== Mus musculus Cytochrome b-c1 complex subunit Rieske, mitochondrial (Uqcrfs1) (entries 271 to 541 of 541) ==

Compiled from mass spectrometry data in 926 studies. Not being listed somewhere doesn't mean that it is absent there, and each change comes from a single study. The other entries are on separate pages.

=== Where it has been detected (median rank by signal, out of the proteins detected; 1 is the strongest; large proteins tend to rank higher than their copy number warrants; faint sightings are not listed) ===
  calvarial osteoblasts [no. 1200 of 4800 (1 study)]
  nucleus pulposus [no. 1100 of 4300 (1 study)]
  lung endothelial cells [no. 520 of 900 (1 study)]
  cytotoxic T cells [no. 1400 of 6600 (5 studies, 1100 to 1500)]
  gastruloids [no. 1200 of 5000 (1 study)]
  cortical thymic epithelial cells [no. 970 of 2900 (1 study)]
  oocytes and preimplantation embryos [no. 920 of 2600 (1 study)]
  pericytes [no. 1300 of 5000 (1 study)]
  bone marrow neutrophils [no. 1200 of 4000 (3 studies, 510 to 2300)]
  preCFU-E bone marrow progenitors [no. 1200 of 4400 (1 study)]
  NSC-34 cells [no. 1500 of 6300 (1 study)]
  lacrimal gland [no. 700 of 1500 (1 study)]
  NIH-3T3 cells [no. 1300 of 4900 (7 studies, 640 to 1800)]
  urine [no. 840 of 2000 (1 study)]
  4-cell embryo [no. 870 of 2000 (3 studies, 280 to 1100)]
  renal proximal tubule cells [no. 870 of 2000 (1 study)]
  Hoxb8 progenitor cells [no. 1300 of 4800 (1 study)]
  embryo head [no. 1700 of 7400 (1 study)]
  Th2 cells [no. 1600 of 7200 (2 studies, 1600 to 1700)]
  middle cerebral artery [no. 640 of 1100 (1 study)]
  8-cell embryo [no. 960 of 2400 (3 studies, 280 to 980)]
  bone marrow monocytes [no. 1300 of 4100 (1 study)]
  activated CD4+ T cells [no. 1400 of 4600 (2 studies, 760 to 1900)]
  activated B cells [no. 1800 of 7800 (2 studies, 980 to 2500)]
  lens [no. 1100 of 3200 (1 study)]
  lymph node fibroblastic reticular cells [no. 1100 of 2800 (1 study)]
  kidney abscess (Mus musculus with Staphylococcus aureus) [no. 930 of 2100 (1 study)]
  immortalized macrophages [no. 1200 of 3400 (2 studies)]
  spermatogonia [no. 1600 of 5900 (2 studies, 760 to 2400)]
  cochlea [no. 790 of 1500 (1 study)]
  2-cell embryo [no. 890 of 1800 (2 studies, 740 to 1000)]
  T-cell blasts [no. 1300 of 4100 (1 study)]
  CT26 cells [no. 960 of 2100 (1 study)]
  tail tendon [no. 1000 of 2300 (1 study)]
  metaphase II oocytes [no. 860 of 1600 (1 study)]
  cortical astrocytes [no. 1300 of 3900 (2 studies, 530 to 2100)]
  pulmonary artery smooth muscle cells [no. 1000 of 2200 (1 study)]
  hippocampal slice culture [no. 910 of 1800 (1 study)]
  skin fibroblasts [no. 1600 of 5400 (1 study)]
  pre-B cells [no. 1200 of 3000 (2 studies, 1000 to 1400)]
  pancreatic cancer organoids [no. 1600 of 5100 (1 study)]
  preMegE bone marrow progenitors [no. 1500 of 4200 (1 study)]
  peritoneal mast cells [no. 1600 of 4700 (1 study)]
  peritoneal exudate cells [no. 1600 of 4700 (1 study)]
  activated T cells [no. 1100 of 2300 (1 study)]
  CLU177 cells [no. 1500 of 4100 (1 study)]
  Pfa1 embryonic fibroblasts [no. 1000 of 1900 (1 study)]
  reticulocytes [no. 1100 of 2000 (1 study)]
  cecal contents (microbial community with Mus musculus) [no. 1000 of 1800 (1 study)]
  lung tumor-derived cells [no. 1000 of 1800 (1 study)]
  BMA3.1A7 cells [no. 1900 of 5500 (1 study)]
  monocytic MDSCs [no. 1100 of 1900 (1 study)]
  synovial fluid cells [no. 1400 of 3100 (1 study)]
  Hoxb8-FL cells [no. 1300 of 2600 (1 study)]
  neocortex [no. 1800 of 5100 (1 study)]
  muscle satellite cells [no. 1300 of 2700 (1 study)]
  liver endothelial cells [no. 1700 of 4100 (1 study)]
  MH22a cells [no. 2100 of 6300 (1 study)]
  E0771 cells [no. 2100 of 6000 (1 study)]
  saliva [no. 1400 of 2700 (1 study)]
  LLC cells [no. 2100 of 5500 (1 study)]
  1-cell embryo [no. 1300 of 2000 (2 studies, 980 to 1500)]
  cardiac endothelial cells [no. 1300 of 2100 (1 study)]
  bone marrow-derived macrophages (Mus musculus with Mycobacterium avium) [no. 1300 of 2100 (1 study)]
  pancreatic ductal adenocarcinoma xenograft (Homo sapiens with Mus musculus) [no. 1500 of 2800 (1 study)]
  Hoxb8-derived neutrophils [no. 1800 of 3900 (1 study)]
  midbrain [no. 2100 of 5100 (1 study)]
  podocytes [no. 2200 of 5500 (2 studies, 720 to 3800)]
  lung neutrophils [no. 2000 of 4000 (2 studies, 1900 to 2100)]
  full-grown oocytes [no. 1800 of 3200 (2 studies, 1100 to 2500)]
  MPC3 cells [no. 1700 of 2500 (1 study)]
  B16 cells [no. 2500 of 5600 (1 study)]
  N9 microglia [no. 2800 of 6300 (1 study)]
  induced regulatory T cells [no. 2300 of 3800 (1 study)]
  activated splenocytes [no. 3200 of 5000 (1 study)]
  ML-1 cells [no. 3900 of 7000 (1 study)]
  mammary xenograft tumor (Homo sapiens with Mus musculus) [no. 5100 of 8100 (1 study)]

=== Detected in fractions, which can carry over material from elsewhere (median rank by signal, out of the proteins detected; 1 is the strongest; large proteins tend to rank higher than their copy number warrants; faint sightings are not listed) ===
  brain, peptide fraction (molecular weight cut-off filtrate) [no. 6 of 630 (1 study)]
  heart, membranes [no. 37 of 3800 (2 studies, 35 to 39)]
  brown adipocytes, mitochondria [no. 39 of 3200 (1 study)]
  brain microvessels, microvascular fragments [no. 71 of 9100 (1 study)]
  heart, integral membranes [no. 31 of 1100 (1 study)]
  heart, mitochondria [no. 36 of 890 (16 studies, middle half 30 to 49)]
  heart, amyloid fibrils [no. 24 of 310 (1 study)]
  prefrontal cortex, synaptic membranes [no. 76 of 3100 (1 study)]
  brown adipose tissue, mitochondria [no. 52 of 1100 (7 studies, 38 to 100)]
  cerebellum, synaptic membranes [no. 91 of 3000 (1 study)]
  kidney tubular epithelial cells, mitochondria [no. 62 of 1400 (1 study)]
  brain and spinal cord, myelin [no. 110 of 4400 (1 study)]
  brain, mitochondria [no. 86 of 2400 (3 studies, 71 to 86)]
  hippocampus, synaptic membranes [no. 110 of 2900 (1 study)]
  skeletal muscle, mitochondria [no. 38 of 340 (3 studies, 15 to 59)]
  striatum, synaptic membranes [no. 110 of 2700 (2 studies, 77 to 140)]
  heart left ventricle, soluble fraction [no. 140 of 3800 (1 study)]
  skeletal muscle, integral membranes [no. 73 of 1100 (1 study)]
  hippocampus, synaptosomes [no. 150 of 3900 (6 studies, 63 to 360)]
  hippocampus, plaque penumbra 2 [no. 51 of 440 (1 study)]
  striatum, synaptosomes [no. 160 of 4300 (2 studies, 93 to 240)]
  striatum, synaptic mitochondria [no. 81 of 1000 (1 study)]
  hippocampus, P2 membrane fraction [no. 150 of 2900 (1 study)]
  inferior colliculus, synaptosome-enriched P2 fraction [no. 190 of 4700 (1 study)]
  kidney, mitochondria [no. 97 of 1100 (2 studies, 68 to 130)]
  retina photoreceptor segments, photoreceptor segments [no. 160 of 3000 (1 study)]
  skeletal muscle, soluble fraction [no. 160 of 3100 (1 study)]
  cerebral cortex, synaptosomes [no. 240 of 6400 (2 studies, 180 to 300)]
  brain, synaptosomes [no. 140 of 1800 (1 study)]
  primary hepatocytes, culture medium [no. 180 of 2900 (1 study)]
  heart, decellularized extracellular matrix [no. 180 of 2600 (1 study)]
  kidney, nuclear extract [no. 290 of 7200 (1 study)]
  liver, membranes [no. 210 of 3500 (1 study)]
  spinal cord, insoluble fraction [no. 220 of 3800 (1 study)]
  neocortex, polysomes [no. 160 of 2000 (1 study)]
  intestinal organoids, mitochondria [no. 180 of 2700 (1 study)]
  hippocampus, plaque penumbra 1 [no. 68 of 360 (1 study)]
  kidney, integral membranes [no. 150 of 1700 (1 study)]
  bone marrow, membranes [no. 350 of 8500 (1 study)]
  small intestinal epithelial cells, membranes [no. 310 of 6400 (1 study)]
  brain, membranes [no. 240 of 3700 (4 studies, 79 to 360)]
  retina, membranes [no. 260 of 4200 (1 study)]
  cerebral cortex, synaptic membranes [no. 140 of 1100 (1 study)]
  liver, mitochondria [no. 170 of 1600 (9 studies, middle half 120 to 280)]
  adipocytes, extracellular vesicles [no. 180 of 1800 (1 study)]
  skeletal muscle, myofibrillar fraction [no. 140 of 1100 (1 study)]
  cerebral cortex, synaptoneurosomes [no. 330 of 5500 (2 studies, 120 to 530)]
  C2C12 cells, nucleus [no. 350 of 5800 (1 study)]
  mesothelial cells, membranes [no. 360 of 6000 (1 study)]
  brain, mitochondrial-derived vesicles [no. 85 of 330 (1 study)]
  liver, cytoplasm [no. 390 of 6600 (1 study)]
  GT1-7 cells, mitochondria [no. 290 of 3400 (1 study)]
  GT1-7 cells, light organelle pellet [no. 300 of 3500 (1 study)]
  brain, synaptic vesicles [no. 280 of 3100 (1 study)]
  gastrocnemius muscle, soluble fraction [no. 340 of 4300 (1 study)]
  hepatic stellate cells, membranes [no. 320 of 3900 (1 study)]
  hippocampus, autophagic vesicles [no. 220 of 1800 (1 study)]
  striatum synaptosomes, synaptosomes [no. 260 of 2500 (1 study)]
  cerebellar neurons, axons [no. 180 of 1100 (1 study)]
  synaptosomes [no. 260 of 2300 (2 studies, 230 to 280)]
  cortical neuron soma, soma [no. 420 of 5800 (1 study)]
  forebrain, integral membranes [no. 250 of 1900 (1 study)]
  cerebral cortex, synaptic fraction [no. 240 of 1700 (1 study)]
  Engelbreth-Holm-Swarm sarcoma, extracellular matrix [no. 250 of 1600 (1 study)]
  gonadal white adipocytes, culture medium [no. 500 of 6900 (1 study)]
  striatum, crude synaptosomes [no. 180 of 830 (1 study)]
  liver, nuclear extract [no. 520 of 6500 (1 study)]
  frontal cortex, synaptosomes [no. 370 of 3000 (1 study)]
  brain, myelin [no. 170 of 640 (3 studies, 100 to 170)]
  skeletal muscle, insoluble fraction [no. 290 of 1800 (1 study)]
  cortical neurons, axons [no. 240 of 1100 (1 study)]
  bone marrow-derived dendritic cells, phagosomes [no. 340 of 2300 (1 study)]
  brain, synaptoneurosomes [no. 490 of 4300 (1 study)]
  cortical neuron neurites, neurites [no. 510 of 4500 (1 study)]
  intestine, integral membranes [no. 340 of 1900 (1 study)]
  brain, extracellular vesicles [no. 340 of 1700 (2 studies, 180 to 500)]
  primary hepatocytes, insoluble fraction [no. 400 of 2200 (1 study)]
  neocortex, 80S ribosomes [no. 420 of 2200 (1 study)]
  lung, integral membranes [no. 420 of 2200 (1 study)]
  RAW264.7 cells, phagosomes [no. 470 of 2800 (1 study)]
  embryonic stem cells, nucleus [no. 760 of 6700 (1 study)]
  dental epithelium, nucleus [no. 420 of 2000 (1 study)]
  hippocampus, FACS-sorted mossy fiber synaptosomes [no. 460 of 2400 (1 study)]
  cerebral cortex, cytosol [no. 860 of 8200 (1 study)]
  splenic dendritic cells, intracellular compartment [no. 390 of 1500 (1 study)]
  urinary bladder, integral membranes [no. 440 of 1800 (1 study)]
  induced regulatory T cells, cell surface [no. 510 of 2400 (1 study)]
  lung, nuclear extract [no. 930 of 7400 (1 study)]
  skeletal muscle, cytosol [no. 420 of 1500 (1 study)]
  retina outer nuclear layer, outer nuclear layer [no. 730 of 3200 (1 study)]
  mesothelial cells, cytosol [no. 690 of 2600 (1 study)]
  tail tendon, soluble fraction [no. 710 of 2600 (1 study)]
  iKras PDAC cells, OOPS organic phase [no. 750 of 2600 (1 study)]
  embryonic fibroblasts, membranes [no. 920 of 3700 (1 study)]
  stem cells, chromatin [no. 990 of 4300 (1 study)]
  pancreas, soluble fraction [no. 1100 of 4000 (1 study)]
  primary myoblasts, cytoplasm [no. 1100 of 3800 (1 study)]

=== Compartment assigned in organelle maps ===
  mitochondrion [cortical neurons, primary neurons, kidney, liver, tibialis anterior muscle, E14TG2a cells, RAW264.7 cells]

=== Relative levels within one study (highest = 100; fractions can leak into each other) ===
  heart mitochondria 100, brown adipose tissue mitochondria 57, kidney mitochondria 20, liver mitochondria 18
  right ventricle 100, left ventricle 52, left atrium 46, right atrium 38
  heart 100, skeletal muscle 60, kidney 55, cerebellum 53, down to lung 42
  kidney 100, lung 26, spleen 5, thymus 3
  tendon 100, muscle-tendon junction 17, skeletal muscle 17
  heart 100, skeletal muscle 33, brain 17, kidney 17, down to lung 3
  dorsal spinal cord 100, dorsal root ganglion 31, sciatic nerve 26, paw skin 15
  retina 100, cone photoreceptors 31
  fractions of 4T1 cells: motile vesicles 100, 2800 g pellet 69, blebbisomes 46, large extracellular vesicles 13, down to small extracellular vesicles 1

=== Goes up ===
  anti-CD40 (40 h) vs naive — B cells purified from lymph nodes of adult C57BL/6 mice — 1.5x (n=3)
  4 weeks vs 1 week of age — brain of C57BL/6J mice — 2.5x (n=9)
  12 weeks high-fat diet vs chow diet, in wild type — brown adipose tissue of mice — 1.5x (n=4)
  Zbed6 knockout vs wild type — C2C12 mouse myoblast cells — 2.1x
  CYLD-deficient vs wild-type, day 3 of reprogramming — mouse embryonic fibroblasts and early iPSC colonies during reprogramming with Yamanaka factors — 2x (n=3)
  CYLD-deficient vs wild-type, day 4 of reprogramming — mouse embryonic fibroblasts and early iPSC colonies during reprogramming with Yamanaka factors — 1.9x (n=3)
  Lonp1 siRNA knockdown (48 h) vs non-targeting siRNA — immortalized mouse embryonic fibroblasts — 1.9x (n=3)
  COX10 knockout vs wild type — gastrocnemius muscle of adult male mice — 1.8x (n=3)
  Ant1 knockout vs wild type — hearts of C57BL/6J mice — 1.7x (n=3)
  differentiated enterocyte-like state (Wnt inhibition with IWP-2) vs crypt-like state (Wnt stimulation with CHIR99021) — mini-gut organoids grown from mouse Lgr5+ intestinal stem cells in Matrigel — 1.9x (n=3)
  differentiated (Wnt inhibition, IWP-2) vs crypt-like (Wnt stimulation, CHIR99021) — mini-gut organoids grown in Matrigel from mouse Lgr5+ intestinal stem cells — 1.9x (n=3)
  4 weeks vs 1 week of age — kidney of C57BL/6J mice — 3.3x (n=10)
  zygotene vs leptotene spermatocytes — sorted male germ cells from mouse testis — 2.1x (n=3)
  cold (5 °C) vs thermoneutral (30 °C), 3 weeks — subcutaneous white adipose tissue of male C57BL/6J mice — 4.1x (n=5)

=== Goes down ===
  obese vs lean mice, ultracentrifugation-isolated AdEVs — adipocyte-derived extracellular vesicles from epididymal white adipose tissue of male C57BL/6J mice, isolated by ultracentrifugation — 1.9x (n=4)
  germline Ucp1 knockout vs wild type — brown adipose tissue of adult mice — 1.6x (n=8)
  CD3/CD28 stimulation for 48 h vs not stimulated, Foxk1 knockout — CD8+ T cells from wild-type mice — 2.5x (n=4)
  wild-type C. rodentium-attached cells (6 dpi) vs uninfected — EpCAM+ colonic epithelial cells sorted from distal colon of C57BL/6 mice — 1.5x (n=3)
  CRM12 C. rodentium-attached cells (6 dpi) vs uninfected — EpCAM+ colonic epithelial cells sorted from distal colon of C57BL/6 mice — 1.4x (n=3)
  Usp30 knockout vs wild type, both restimulated with anti-CD3 for 4.5 h — in vitro activated cytotoxic T lymphocytes from mouse, maintained in IL-2 — 3.1x (n=4)
  Usp30 knockout vs wild type, both restimulated with anti-CD3 for 4.5 h plus cycloheximide — in vitro activated cytotoxic T lymphocytes from mouse, maintained in IL-2 — 4.1x (n=4)
  1.5 mM IMT (48 h) vs untreated control — mouse embryonic fibroblasts — 2x (n=4)
  4 weeks high-fat diet then 4 weeks chow vs 8 weeks regular chow — epididymal visceral white adipose tissue of mice — 1.8x (n=5)
  Ssbp1 knockout vs control — ultrapure mitochondria isolated from hearts of 11-week-old mice — 6.2x (n=5)
  Ssbp1 knockout vs control — ultrapure mitochondria isolated from hearts of 17-week-old mice — 8.6x (n=5)
  heterozygous Chchd10 mutant knock-in vs wild type — heart tissue of mice — 2.3x (n=4)
  Polrmt knockout vs control — Percoll-purified mitochondria from hearts of mice — 3.2x (n=9)
  Tfam knockout vs control — Percoll-purified mitochondria from hearts of mice — 5.1x (n=2)
  Mterf4 knockout vs control — Percoll-purified mitochondria from hearts of mice — 3.9x (n=4)
  Twnk knockout vs control — Percoll-purified mitochondria from hearts of mice — 2.2x (n=3)
  Barth syndrome model vs wild type, both given solvent — heart tissue of mice — 1.9x (n=3)
  AAV wild-type Rbm20 vs PBS, in wild-type mice — hearts of mice — 1.3x (n=4)
  Rbm20 P635L knock-in vs wild type — NP-40 soluble fraction of left ventricles of 14-17 week old mice — 1.5x (n=6)
  Rbm20 R636Q knock-in vs wild type — NP-40 soluble fraction of left ventricles of 14-17 week old mice — 1.9x (n=6)
  unilateral ureteral obstruction vs sham operation — kidney of adult mice — 3.9x (n=5)
  DEN-induced tumor vs nontumor tissue of DEN-treated mice — mitochondria isolated from liver of adult C3H/HeJ mice — 1.6x (n=9)
  Apc/Smad4 intestinal cancer cachexia vs wild-type littermates, males — liver of C57BL/6N-background mice — 1.3x (n=2)
  SEKI melanoma xenograft cachexia vs tumour-free controls, females — liver of BALB/c nude mice — 1.4x (n=2)
  Fbxl4 knockout vs wild type — liver of 1-year-old mice — 1.5x (n=3)
  CCl4 vs olive oil control — liver of male C57BL/6 mice — 1.3x (n=3)
  MYC-driven hepatocellular carcinoma (MYC on) vs normal liver (MYC off) — liver of LAP-tTA/tetO-MYC mice — 1.9x (n=9)
  IMT vs vehicle, both on a chow diet — liver tissue of adult male C57BL/6N mice on a chow diet — 2.6x (n=3)
  IMT vs vehicle, both on a high-fat diet — liver tissue of adult male C57BL/6N mice on a high-fat diet — 2.1x (n=3)
  IMT vs vehicle, both on a chow diet — ultrapure mitochondria isolated from liver of adult male C57BL/6N mice on a chow diet — 2.5x (n=3)
  IMT vs vehicle, both on a high-fat diet — ultrapure mitochondria isolated from liver of adult male C57BL/6N mice on a high-fat diet — 1.8x (n=3)
  advanced NASH (fibrotic) vs normal — liver of mice — 1.7x (n=8)
  hepatocyte-specific Atg7 knockout vs control — cytoplasmic fraction of livers from 3-month-old C57BL/6 mice — 1.9x
  hepatocyte Atg7 knockout with p62 S351A vs control — cytoplasmic fraction of livers from 3-month-old C57BL/6 mice — 1.7x
  4F mini-oocytes (day 21) vs in vivo fully grown oocytes — oocyte-like cells (mini-oocytes) induced in culture from mouse embryonic stem cells vs fully grown oocytes collected from ovaries of mice — quantified only in In vivo oocytes (n=3)
  valinomycin vs vehicle — mouse NIH-3T3 fibroblasts — quantified only in DMSO control (n=3)
  postnatal day 5 vs day 2 — oocytes isolated from mouse ovaries — 1.6x (n=6)
  Mfn2 knockout vs control, at 8 weeks — YFP-high sorted Purkinje neurons of mice — 1.6x (n=3)
  Pkp2 conditional knockout vs control — right ventricle of mice — 1.9x (n=5)
  chronic hypoxia vs standard chow diet (normoxia) — right ventricle of adult mice — 1.5x (n=4)
  CAG-TFAM overexpression vs control — skeletal muscle of C57BL/6N mice — 3.7x (n=4)
  activated (CD11a-positive) vs control (CD11a-negative) CD4+ T cells, in wild-type mice — flow-sorted splenic CD4+ T cells from Plasmodium chabaudi-infected mice at day 6 of infection — 1.5x (n=3)
  smooth muscle-specific LRP1 knockout vs wild type — superior mesenteric artery of 14-week-old mice — 1.9x (n=4)
  high-fat diet vs control diet — visceral white adipose tissue of adult male C57BL/6 mice — 1.6x (n=6)

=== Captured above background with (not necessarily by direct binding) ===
  ATG7(2) pull-down vs empty vector pull-down — anti-FLAG pull-downs from Atg7 knockout mouse embryonic fibroblasts — 2.4x (n=3)
  GFP-liprin-α1 pull-down vs GFP alone, basal glucose — anti-GFP pull-downs from mouse MIN6 cells expressing GFP-liprin-α1 vs anti-GFP pull-downs from mouse MIN6 cells expressing GFP — quantified only in Liprin basal (n=3)
  SSBP1 antibody vs PABPC1 antibody — antibody-guided proximity-labeling pull-downs from mouse RAW264.7 macrophage cells — 2.7x (n=3)
  inceptor antibody IP vs isotype control IP — anti-inceptor immunoprecipitates from testis of adult wild-type mice vs anti-IgG isotype control immunoprecipitates from testis of adult wild-type mice — 5.9x (n=6)

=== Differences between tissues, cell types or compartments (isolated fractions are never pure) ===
  MoVes vs small EVs — extracellular vesicles from mouse 4T1 breast cancer cells — 270x higher (n=3)
  MoVes vs large EVs — extracellular vesicles from mouse 4T1 breast cancer cells — 6.6x higher (n=3)
  isolated brain endothelial cells vs full brain tissue — Mus musculus — 1.7x lower (n=4)
  dorsal spinal cord vs dorsal root ganglia — Mus musculus — 3.2x higher (n=6)
  heart vs brown adipose tissue — Mus musculus mitochondria — 1.8x higher (n=5)
  heart vs skeletal muscle — Mus musculus — 1.6x higher (n=4)
  crypt region (Paneth cell-enriched) vs smooth muscle — laser-capture microdissected regions of mouse small intestine — 1.6x lower (n=3)
  kidney vs brain — Mus musculus — 1.5x higher (n=2)
  kidney vs liver, ZT4 — Mus musculus nuclear extract — 1.7x higher (n=3)
  kidney vs liver, ZT7 — Mus musculus nuclear extract — 3.4x higher (n=3)
  kidney vs liver, ZT10 — Mus musculus nuclear extract — 1.7x higher (n=3)
  abscess vs cortex, 4 days post infection — Mus musculus — 3.3x lower (n=3)
  abscess vs cortex, 10 days post infection — Mus musculus — 7.2x lower (n=2)
  Lgr5-high cells vs Lgr5-low cells — Mus musculus — 2.1x lower (n=12)
  liver vs heart — Mus musculus mitochondria — 5.6x lower (n=5)
  lung vs kidney — Mus musculus — 4.1x lower (n=3)
  lung vs liver, ZT10 — Mus musculus nuclear extract — 3.4x lower (n=3)
  outer nuclear layer vs photoreceptor segments, in control mice — Mus musculus — 6.3x lower (n=6)
  right atrium vs right ventricle — heart tissue of mice — 2.6x lower (n=3)
  type IIx vs type I fibers — myosin-heavy-chain-immunolabeled, laser-microdissected skeletal muscle fibers from soleus and tibialis anterior of wild-type mice — 1.7x higher (n=13)
  epithelial cell-enriched fraction vs whole jejunum tissue — Mus musculus — 1.8x higher (n=9)
  exosomes vs parental cell lysate — Mus musculus T-cell blasts — 4.5x lower (n=3)
  tendon vs central muscle — soleus muscle of mice, dissected into parts — 5.5x higher (n=4)
  tendon vs muscle-tendon junction — soleus muscle of mice, dissected into parts — 5.5x higher (n=4)
  thymus vs spleen — Mus musculus — 1.8x lower (n=3)